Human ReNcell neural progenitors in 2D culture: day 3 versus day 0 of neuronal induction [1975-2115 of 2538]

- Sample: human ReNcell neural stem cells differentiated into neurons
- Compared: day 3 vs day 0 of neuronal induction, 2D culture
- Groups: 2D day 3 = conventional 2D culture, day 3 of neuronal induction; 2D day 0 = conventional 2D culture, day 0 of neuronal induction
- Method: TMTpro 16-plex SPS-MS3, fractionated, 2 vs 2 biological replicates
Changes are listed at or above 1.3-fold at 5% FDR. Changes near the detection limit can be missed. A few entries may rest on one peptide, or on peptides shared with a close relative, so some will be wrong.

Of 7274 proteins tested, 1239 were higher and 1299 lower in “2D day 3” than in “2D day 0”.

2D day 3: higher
{"symbol": "GUK1", "protein": "Guanylate kinase", "fold_change": "1.5×", "consistent_replicates": "2/2", "q": 0.03}
{"symbol": "CORO7", "protein": "Coronin-7", "fold_change": "1.5×", "consistent_replicates": "2/2", "q": 0.03}
{"symbol": "MAP2K5", "protein": "Dual specificity mitogen-activated protein kinase kinase 5", "fold_change": "1.5×", "consistent_replicates": "2/2", "q": 0.03}
{"symbol": "HSD17B8", "protein": "(3R)-3-hydroxyacyl-CoA dehydrogenase", "fold_change": "1.5×", "consistent_replicates": "2/2", "q": 0.04}
{"symbol": "RHOC", "protein": "Rho-related GTP-binding protein RhoC", "fold_change": "1.5×", "consistent_replicates": "2/2", "q": 0.04}
{"symbol": "AP2A1", "protein": "AP-2 complex subunit alpha-1", "fold_change": "1.5×", "consistent_replicates": "2/2", "q": 0.03}
{"symbol": "RALGAPA1", "protein": "Ral GTPase-activating protein subunit alpha-1", "fold_change": "1.5×", "consistent_replicates": "2/2", "q": 0.02}
{"symbol": "RNF167", "protein": "E3 ubiquitin-protein ligase RNF167", "fold_change": "1.5×", "consistent_replicates": "2/2", "q": 0.01}
{"symbol": "PTER", "protein": "N-acetyltaurine hydrolase", "fold_change": "1.5×", "consistent_replicates": "2/2", "q": 0.03}
{"symbol": "GAB2", "protein": "GRB2-associated-binding protein 2", "fold_change": "1.5×", "consistent_replicates": "2/2", "q": 0.04}
{"symbol": "DGLUCY", "protein": "D-glutamate cyclase, mitochondrial", "fold_change": "1.5×", "consistent_replicates": "2/2", "q": 0.05}
{"symbol": "NT5C2", "protein": "Cytosolic purine 5'-nucleotidase", "fold_change": "1.5×", "consistent_replicates": "2/2", "q": 0.04}
{"symbol": "SPAG9", "protein": "C-Jun-amino-terminal kinase-interacting protein 4", "fold_change": "1.5×", "consistent_replicates": "2/2", "q": 0.01}
{"symbol": "DOCK10", "protein": "Dedicator of cytokinesis protein 10", "fold_change": "1.5×", "consistent_replicates": "2/2", "q": 0.02}
{"symbol": "PITPNA", "protein": "Phosphatidylinositol transfer protein alpha isoform", "fold_change": "1.5×", "consistent_replicates": "2/2", "q": 0.03}
{"symbol": "MAPK3", "protein": "Mitogen-activated protein kinase 3", "fold_change": "1.5×", "consistent_replicates": "2/2", "q": 0.03}
{"symbol": "EXTL2", "protein": "Exostosin-like 2", "fold_change": "1.5×", "consistent_replicates": "2/2", "q": 0.03}
{"symbol": "NUMBL", "protein": "Numb-like protein", "fold_change": "1.5×", "consistent_replicates": "2/2", "q": 0.01}
{"symbol": "EFCAB14", "protein": "EF-hand calcium-binding domain-containing protein 14", "fold_change": "1.5×", "consistent_replicates": "2/2", "q": 0.02}
{"symbol": "PNMA8B", "protein": "Paraneoplastic antigen-like protein 8B", "fold_change": "1.5×", "consistent_replicates": "2/2", "q": 0.02}
{"symbol": "MANBA", "protein": "Beta-mannosidase", "fold_change": "1.5×", "consistent_replicates": "2/2", "q": 0.04}
{"symbol": "SCOC", "protein": "Short coiled-coil protein", "fold_change": "1.5×", "consistent_replicates": "2/2", "q": 0.05}
{"symbol": "CPT2", "protein": "Carnitine O-palmitoyltransferase 2, mitochondrial", "fold_change": "1.5×", "consistent_replicates": "2/2", "q": 0.03}
{"symbol": "ARAP1", "protein": "Arf-GAP with Rho-GAP domain, ANK repeat and PH domain-containing protein 1", "fold_change": "1.5×", "consistent_replicates": "2/2", "q": 0.03}
{"symbol": "GNAS", "protein": "Guanine nucleotide-binding protein G(s) subunit alpha isoforms short", "fold_change": "1.5×", "consistent_replicates": "2/2", "q": 0.02}
{"symbol": "EPS15", "protein": "Epidermal growth factor receptor substrate 15", "fold_change": "1.5×", "consistent_replicates": "2/2", "q": 0.03}
{"symbol": "DMWD", "protein": "Dystrophia myotonica WD repeat-containing protein", "fold_change": "1.5×", "consistent_replicates": "2/2", "q": 0.03}
{"symbol": "LZTFL1", "protein": "Leucine zipper transcription factor-like protein 1", "fold_change": "1.5×", "consistent_replicates": "2/2", "q": 0.03}
{"symbol": "WDTC1", "protein": "WD and tetratricopeptide repeats protein 1", "fold_change": "1.5×", "consistent_replicates": "2/2", "q": 0.03}
{"symbol": "GLCCI1", "protein": "Glucocorticoid-induced transcript 1 protein", "fold_change": "1.5×", "consistent_replicates": "2/2", "q": 0.05}
{"symbol": "PIP4K2B", "protein": "Phosphatidylinositol 5-phosphate 4-kinase type-2 beta", "fold_change": "1.5×", "consistent_replicates": "2/2", "q": 0.03}
{"symbol": "DMXL2", "protein": "DmX-like protein 2", "fold_change": "1.5×", "consistent_replicates": "2/2", "q": 0.02}
{"symbol": "CORO1B", "protein": "Coronin-1B", "fold_change": "1.5×", "consistent_replicates": "2/2", "q": 0.02}
{"symbol": "SNX14", "protein": "Sorting nexin-14", "fold_change": "1.5×", "consistent_replicates": "2/2", "q": 0.05}
{"symbol": "VPS13D", "protein": "Intermembrane lipid transfer protein VPS13D", "fold_change": "1.5×", "consistent_replicates": "2/2", "q": 0.03}
{"symbol": "USP8", "protein": "Ubiquitin carboxyl-terminal hydrolase 8", "fold_change": "1.5×", "consistent_replicates": "2/2", "q": 0.02}
{"symbol": "PPP6R2", "protein": "Serine/threonine-protein phosphatase 6 regulatory subunit 2", "fold_change": "1.5×", "consistent_replicates": "2/2", "q": 0.02}
{"symbol": "SIRT5", "protein": "NAD-dependent protein deacylase sirtuin-5, mitochondrial", "fold_change": "1.5×", "consistent_replicates": "2/2", "q": 0.04}
{"symbol": "CPT1A", "protein": "Carnitine O-palmitoyltransferase 1, liver isoform", "fold_change": "1.5×", "consistent_replicates": "2/2", "q": 0.04}
{"symbol": "VPS41", "protein": "Vacuolar protein sorting-associated protein 41 homolog", "fold_change": "1.5×", "consistent_replicates": "2/2", "q": 0.02}
{"symbol": "CUL5", "protein": "Cullin-5", "fold_change": "1.5×", "consistent_replicates": "2/2", "q": 0.03}
{"symbol": "FERMT2", "protein": "Fermitin family homolog 2", "fold_change": "1.5×", "consistent_replicates": "2/2", "q": 0.03}
{"symbol": "RIPK2", "protein": "Receptor-interacting serine/threonine-protein kinase 2", "fold_change": "1.5×", "consistent_replicates": "2/2", "q": 0.02}
{"symbol": "ECHDC3", "protein": "Enoyl-CoA hydratase domain-containing protein 3, mitochondrial", "fold_change": "1.5×", "consistent_replicates": "2/2", "q": 0.04}
{"symbol": "RNASEL", "protein": "2-5A-dependent ribonuclease", "fold_change": "1.5×", "consistent_replicates": "2/2", "q": 0.02}
{"symbol": "DTD2", "protein": "D-aminoacyl-tRNA deacylase 2", "fold_change": "1.5×", "consistent_replicates": "2/2", "q": 0.01}
{"symbol": "ACOX3", "protein": "Peroxisomal acyl-coenzyme A oxidase 3", "fold_change": "1.5×", "consistent_replicates": "2/2", "q": 0.04}
{"symbol": "TRIM41", "protein": "E3 ubiquitin-protein ligase TRIM41", "fold_change": "1.5×", "consistent_replicates": "2/2", "q": 0.02}
{"symbol": "LPIN2", "protein": "Phosphatidate phosphatase LPIN2", "fold_change": "1.5×", "consistent_replicates": "2/2", "q": 0.04}
{"symbol": "LCAT", "protein": "Phosphatidylcholine-sterol acyltransferase", "fold_change": "1.5×", "consistent_replicates": "2/2", "q": 0.03}
{"symbol": "STXBP3", "protein": "Syntaxin-binding protein 3", "fold_change": "1.5×", "consistent_replicates": "2/2", "q": 0.04}
{"symbol": "CDC42EP1", "protein": "Cdc42 effector protein 1", "fold_change": "1.5×", "consistent_replicates": "2/2", "q": 0.03}
{"symbol": "SEPTIN2", "protein": "Septin-2", "fold_change": "1.5×", "consistent_replicates": "2/2", "q": 0.03}
{"symbol": "MTSS2", "protein": "Protein MTSS 2", "fold_change": "1.5×", "consistent_replicates": "2/2", "q": 0.02}
{"symbol": "HLA-C", "protein": "HLA class I histocompatibility antigen, C alpha chain", "fold_change": "1.5×", "consistent_replicates": "2/2", "q": 0.04}
{"symbol": "KIAA0232", "protein": "Uncharacterized protein KIAA0232", "fold_change": "1.5×", "consistent_replicates": "2/2", "q": 0.02}
{"symbol": "MYH14", "protein": "Myosin-14", "fold_change": "1.5×", "consistent_replicates": "2/2", "q": 0.01}
{"symbol": "ANK3", "protein": "Ankyrin-3", "fold_change": "1.5×", "consistent_replicates": "2/2", "q": 0.04}
{"symbol": "KAZN", "protein": "Kazrin", "fold_change": "1.5×", "consistent_replicates": "2/2", "q": 0.05}
{"symbol": "NF1", "protein": "Neurofibromin", "fold_change": "1.5×", "consistent_replicates": "2/2", "q": 0.02}
{"symbol": "DCTN5", "protein": "Dynactin subunit 5", "fold_change": "1.5×", "consistent_replicates": "2/2", "q": 0.02}
{"symbol": "EML3", "protein": "Echinoderm microtubule-associated protein-like 3", "fold_change": "1.5×", "consistent_replicates": "2/2", "q": 0.03}
{"symbol": "PSAT1", "protein": "Phosphoserine aminotransferase", "fold_change": "1.5×", "consistent_replicates": "2/2", "q": 0.04}
{"symbol": "PRDX2", "protein": "Peroxiredoxin-2", "fold_change": "1.5×", "consistent_replicates": "2/2", "q": 0.02}
{"symbol": "IVD", "protein": "Isovaleryl-CoA dehydrogenase, mitochondrial", "fold_change": "1.5×", "consistent_replicates": "2/2", "q": 0.03}
{"symbol": "DCAF11", "protein": "DDB1- and CUL4-associated factor 11", "fold_change": "1.5×", "consistent_replicates": "2/2", "q": 0.02}
{"symbol": "TMEM192", "protein": "Transmembrane protein 192", "fold_change": "1.5×", "consistent_replicates": "2/2", "q": 0.04}
{"symbol": "PIKFYVE", "protein": "1-phosphatidylinositol 3-phosphate 5-kinase", "fold_change": "1.5×", "consistent_replicates": "2/2", "q": 0.03}
{"symbol": "ASL", "protein": "Argininosuccinate lyase", "fold_change": "1.5×", "consistent_replicates": "2/2", "q": 0.04}
{"symbol": "SIRT3", "protein": "NAD-dependent protein deacetylase sirtuin-3, mitochondrial", "fold_change": "1.5×", "consistent_replicates": "2/2", "q": 0.04}
{"symbol": "ROBO1", "protein": "Roundabout homolog 1", "fold_change": "1.5×", "consistent_replicates": "2/2", "q": 0.02}

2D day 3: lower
{"gene": "DIAPH1", "protein": "Protein diaphanous homolog 1", "fold_change": "1.5×", "consistent_replicates": "2/2", "q": 0.03}
{"gene": "ZNF644", "protein": "Zinc finger protein 644", "fold_change": "1.5×", "consistent_replicates": "2/2", "q": 0.02}
{"gene": "TXNRD1", "protein": "Thioredoxin reductase 1, cytoplasmic", "fold_change": "1.5×", "consistent_replicates": "2/2", "q": 0.05}
{"gene": "GPKOW", "protein": "G-patch domain and KOW motifs-containing protein", "fold_change": "1.5×", "consistent_replicates": "2/2", "q": 0.02}
{"gene": "MRPS6", "protein": "Small ribosomal subunit protein bS6m", "fold_change": "1.5×", "consistent_replicates": "2/2", "q": 0.03}
{"gene": "MRPS2", "protein": "Small ribosomal subunit protein uS2m", "fold_change": "1.5×", "consistent_replicates": "2/2", "q": 0.04}
{"gene": "DDX50", "protein": "ATP-dependent RNA helicase DDX50", "fold_change": "1.5×", "consistent_replicates": "2/2", "q": 0.01}
{"gene": "RPS29", "protein": "Small ribosomal subunit protein uS14", "fold_change": "1.5×", "consistent_replicates": "2/2", "q": 0.02}
{"gene": "HPDL", "protein": "4-hydroxyphenylpyruvate dioxygenase-like protein", "fold_change": "1.5×", "consistent_replicates": "2/2", "q": 0.04}
{"gene": "AATF", "protein": "Protein AATF", "fold_change": "1.5×", "consistent_replicates": "2/2", "q": 0.03}
{"gene": "DHX36", "protein": "ATP-dependent DNA/RNA helicase DHX36", "fold_change": "1.5×", "consistent_replicates": "2/2", "q": 0.01}
{"gene": "HEATR6", "protein": "HEAT repeat-containing protein 6", "fold_change": "1.5×", "consistent_replicates": "2/2", "q": 0.02}
{"gene": "ORC3", "protein": "Origin recognition complex subunit 3", "fold_change": "1.5×", "consistent_replicates": "2/2", "q": 0.02}
{"gene": "CTR9", "protein": "RNA polymerase-associated protein CTR9 homolog", "fold_change": "1.5×", "consistent_replicates": "2/2", "q": 0.02}
{"gene": "KIAA2012", "protein": "Uncharacterized protein KIAA2012", "fold_change": "1.5×", "consistent_replicates": "2/2", "q": 0.03}
{"gene": "THAP11", "protein": "THAP domain-containing protein 11", "fold_change": "1.5×", "consistent_replicates": "2/2", "q": 0.04}
{"gene": "MRPS9", "protein": "Small ribosomal subunit protein uS9m", "fold_change": "1.5×", "consistent_replicates": "2/2", "q": 0.02}
{"gene": "RBBP4", "protein": "Histone-binding protein RBBP4", "fold_change": "1.5×", "consistent_replicates": "2/2", "q": 0.04}
{"gene": "MPHOSPH6", "protein": "M-phase phosphoprotein 6", "fold_change": "1.5×", "consistent_replicates": "2/2", "q": 0.02}
{"gene": "EIF3I", "protein": "Eukaryotic translation initiation factor 3 subunit I", "fold_change": "1.5×", "consistent_replicates": "2/2", "q": 0.02}
{"gene": "VRK1", "protein": "Serine/threonine-protein kinase VRK1", "fold_change": "1.5×", "consistent_replicates": "2/2", "q": 0.05}
{"gene": "IGFBP2", "protein": "Insulin-like growth factor-binding protein 2", "fold_change": "1.5×", "consistent_replicates": "2/2", "q": 0.04}
{"gene": "DOHH", "protein": "Deoxyhypusine hydroxylase", "fold_change": "1.4×", "consistent_replicates": "2/2", "q": 0.04}
{"gene": "SHC1", "protein": "SHC-transforming protein 1", "fold_change": "1.4×", "consistent_replicates": "2/2", "q": 0.03}
{"gene": "KBTBD2", "protein": "Kelch repeat and BTB domain-containing protein 2", "fold_change": "1.4×", "consistent_replicates": "2/2", "q": 0.02}
{"gene": "FTSJ1", "protein": "tRNA (cytidine(32)/guanosine(34)-2'-O)-methyltransferase", "fold_change": "1.4×", "consistent_replicates": "2/2", "q": 0.02}
{"gene": "NCOA4", "protein": "Nuclear receptor coactivator 4", "fold_change": "1.4×", "consistent_replicates": "2/2", "q": 0.03}
{"gene": "ANAPC1", "protein": "Anaphase-promoting complex subunit 1", "fold_change": "1.4×", "consistent_replicates": "2/2", "q": 0.02}
{"gene": "CIB1", "protein": "Calcium and integrin-binding protein 1", "fold_change": "1.4×", "consistent_replicates": "2/2", "q": 0.03}
{"gene": "IPO8", "protein": "Importin-8", "fold_change": "1.4×", "consistent_replicates": "2/2", "q": 0.02}
{"gene": "TRMU", "protein": "Mitochondrial tRNA-specific 2-thiouridylase 1", "fold_change": "1.4×", "consistent_replicates": "2/2", "q": 0.03}
{"gene": "QRSL1", "protein": "Glutamyl-tRNA(Gln) amidotransferase subunit A, mitochondrial", "fold_change": "1.4×", "consistent_replicates": "2/2", "q": 0.03}
{"gene": "YEATS4", "protein": "YEATS domain-containing protein 4", "fold_change": "1.4×", "consistent_replicates": "2/2", "q": 0.02}
{"gene": "TRIP6", "protein": "Thyroid receptor-interacting protein 6", "fold_change": "1.4×", "consistent_replicates": "2/2", "q": 0.03}
{"gene": "NEFL", "protein": "Neurofilament light polypeptide", "fold_change": "1.4×", "consistent_replicates": "2/2", "q": 0.02}
{"gene": "PACSIN2", "protein": "Protein kinase C and casein kinase substrate in neurons protein 2", "fold_change": "1.4×", "consistent_replicates": "2/2", "q": 0.03}
{"gene": "NSL1", "protein": "Kinetochore-associated protein NSL1 homolog", "fold_change": "1.4×", "consistent_replicates": "2/2", "q": 0.04}
{"gene": "CRCP", "protein": "DNA-directed RNA polymerase III subunit RPC9", "fold_change": "1.4×", "consistent_replicates": "2/2", "q": 0.03}
{"gene": "NDUFAB1", "protein": "Acyl carrier protein, mitochondrial", "fold_change": "1.4×", "consistent_replicates": "2/2", "q": 0.03}
{"gene": "COLGALT1", "protein": "Procollagen galactosyltransferase 1", "fold_change": "1.4×", "consistent_replicates": "2/2", "q": 0.02}
{"gene": "KRR1", "protein": "KRR1 small subunit processome component homolog", "fold_change": "1.4×", "consistent_replicates": "2/2", "q": 0.02}
{"gene": "OXNAD1", "protein": "Oxidoreductase NAD-binding domain-containing protein 1", "fold_change": "1.4×", "consistent_replicates": "2/2", "q": 0.02}
{"gene": "ZFAND5", "protein": "AN1-type zinc finger protein 5", "fold_change": "1.4×", "consistent_replicates": "2/2", "q": 0.02}
{"gene": "GOPC", "protein": "Golgi-associated PDZ and coiled-coil motif-containing protein", "fold_change": "1.4×", "consistent_replicates": "2/2", "q": 0.03}
{"gene": "SENP5", "protein": "Sentrin-specific protease 5", "fold_change": "1.4×", "consistent_replicates": "2/2", "q": 0.05}
{"gene": "MRM3", "protein": "rRNA methyltransferase 3, mitochondrial", "fold_change": "1.4×", "consistent_replicates": "2/2", "q": 0.03}
{"gene": "DRG1", "protein": "Developmentally-regulated GTP-binding protein 1", "fold_change": "1.4×", "consistent_replicates": "2/2", "q": 0.02}
{"gene": "SMS", "protein": "Spermine synthase", "fold_change": "1.4×", "consistent_replicates": "2/2", "q": 0.02}
{"gene": "RPS12", "protein": "Small ribosomal subunit protein eS12", "fold_change": "1.4×", "consistent_replicates": "2/2", "q": 0.02}
{"gene": "SNU13", "protein": "NHP2-like protein 1", "fold_change": "1.4×", "consistent_replicates": "2/2", "q": 0.02}
{"gene": "PDCD10", "protein": "Programmed cell death protein 10", "fold_change": "1.4×", "consistent_replicates": "2/2", "q": 0.02}
{"gene": "TDP1", "protein": "Tyrosyl-DNA phosphodiesterase 1", "fold_change": "1.4×", "consistent_replicates": "2/2", "q": 0.02}
{"gene": "BIN1", "protein": "Myc box-dependent-interacting protein 1", "fold_change": "1.4×", "consistent_replicates": "2/2", "q": 0.03}
{"gene": "CWF19L2", "protein": "CWF19-like protein 2", "fold_change": "1.4×", "consistent_replicates": "2/2", "q": 0.02}
{"gene": "DHX16", "protein": "Pre-mRNA-splicing factor ATP-dependent RNA helicase DHX16", "fold_change": "1.4×", "consistent_replicates": "2/2", "q": 0.02}
{"gene": "SSU72", "protein": "RNA polymerase II subunit A C-terminal domain phosphatase SSU72", "fold_change": "1.4×", "consistent_replicates": "2/2", "q": 0.01}
{"gene": "XAB2", "protein": "Pre-mRNA-splicing factor SYF1", "fold_change": "1.4×", "consistent_replicates": "2/2", "q": 0.02}
{"gene": "CCT6A", "protein": "T-complex protein 1 subunit zeta", "fold_change": "1.4×", "consistent_replicates": "2/2", "q": 0.02}
{"gene": "RBFOX2", "protein": "RNA binding protein fox-1 homolog 2", "fold_change": "1.4×", "consistent_replicates": "2/2", "q": 0.03}
{"gene": "TRAPPC2L", "protein": "Trafficking protein particle complex subunit 2-like protein", "fold_change": "1.4×", "consistent_replicates": "2/2", "q": 0.03}
{"gene": "DNAJC24", "protein": "DnaJ homolog subfamily C member 24", "fold_change": "1.4×", "consistent_replicates": "2/2", "q": 0.02}
{"gene": "CUL4A", "protein": "Cullin-4A", "fold_change": "1.4×", "consistent_replicates": "2/2", "q": 0.05}
{"gene": "GATC", "protein": "Glutamyl-tRNA(Gln) amidotransferase subunit C, mitochondrial", "fold_change": "1.4×", "consistent_replicates": "2/2", "q": 0.03}
{"gene": "CAD", "protein": "Multifunctional protein CAD", "fold_change": "1.4×", "consistent_replicates": "2/2", "q": 0.02}
{"gene": "INTS14", "protein": "Integrator complex subunit 14", "fold_change": "1.4×", "consistent_replicates": "2/2", "q": 0.02}
{"gene": "MRPS28", "protein": "Small ribosomal subunit protein bS1m", "fold_change": "1.4×", "consistent_replicates": "2/2", "q": 0.04}
{"gene": "CAV1", "protein": "Caveolin-1", "fold_change": "1.4×", "consistent_replicates": "2/2", "q": 0.02}
{"gene": "TAF10", "protein": "Transcription initiation factor TFIID subunit 10", "fold_change": "1.4×", "consistent_replicates": "2/2", "q": 0.03}
{"gene": "UBASH3B", "protein": "Ubiquitin-associated and SH3 domain-containing protein B", "fold_change": "1.4×", "consistent_replicates": "2/2", "q": 0.02}
{"gene": "EIF4H", "protein": "Eukaryotic translation initiation factor 4H", "fold_change": "1.4×", "consistent_replicates": "2/2", "q": 0.03}